## Macaca mulatta PAFAH1B2 (Platelet-activating factor acetylhydrolase IB subunit alpha2) [F6WXP0]

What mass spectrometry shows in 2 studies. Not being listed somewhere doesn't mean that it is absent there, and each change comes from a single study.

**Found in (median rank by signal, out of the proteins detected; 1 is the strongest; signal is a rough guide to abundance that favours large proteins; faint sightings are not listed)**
primary visual cortex | no. 270 of 1200 (1 study)
lung | no. 630 of 6200 (1 study)
ovary | no. 610 of 4400 (1 study)
dorsolateral prefrontal cortex | no. 310 of 1100 (1 study)
skin of back | no. 690 of 5300 (1 study)
hypothalamus | no. 780 of 6100 (1 study)
entorhinal cortex | no. 360 of 1300 (1 study)
pituitary gland | no. 930 of 7200 (1 study)
frontal pole | no. 1000 of 6000 (1 study)
aortic arch | no. 990 of 4800 (1 study)
femoral artery | no. 850 of 3500 (1 study)
carotid artery | no. 1100 of 4500 (1 study)
superior temporal gyrus | no. 1300 of 6000 (1 study)
thymus | no. 1400 of 6800 (1 study)
spleen | no. 1400 of 6400 (1 study)
duodenum | no. 1400 of 5900 (1 study)
supramarginal gyrus | no. 1500 of 6200 (1 study)
pancreas | no. 2900 of 5300 (1 study)